**Adaptor protein, phosphotyrosine interacting with PH domain and leucine zipper 2 (APPL2), Equus caballus**

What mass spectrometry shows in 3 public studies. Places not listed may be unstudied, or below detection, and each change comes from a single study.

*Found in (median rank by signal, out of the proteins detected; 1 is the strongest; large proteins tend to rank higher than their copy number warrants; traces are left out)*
* myofibroblasts [rank 540 of 3200 (1 study)]
* endometrium [rank 1000 of 2000 (1 study)]
* superficial digital flexor tendon [rank 3100 of 4600 (1 study)]